**Autophagy-related protein 3 (atg-3), Caenorhabditis elegans**

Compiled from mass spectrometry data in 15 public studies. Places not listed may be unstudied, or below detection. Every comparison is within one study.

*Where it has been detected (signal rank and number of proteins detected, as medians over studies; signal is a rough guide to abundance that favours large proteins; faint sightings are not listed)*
* whole organism; #1700 of 4500 (5 studies, 1300 to 3200)
* embryo; #1200 of 1900 (1 study)
* whole animal; #2000 of 5200 (2 studies, 1700 to 2300)
* dauer larva; #1600 of 3100 (1 study)
* young adult; #2900 of 5200 (2 studies, 2500 to 3300)
* whole body; #3200 of 5100 (2 studies)

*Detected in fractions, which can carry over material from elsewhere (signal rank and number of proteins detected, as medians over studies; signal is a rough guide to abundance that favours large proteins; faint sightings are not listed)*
* whole-animal lysate, soluble fraction; #1200 of 4000 (1 study)

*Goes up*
* day 5 vs day 1 of adulthood, wild type — whole adult C. elegans worms — 1.6× (n=4)
* day 15 vs day 1 of adulthood, wild type — whole adult C. elegans worms — 2.1× (n=4)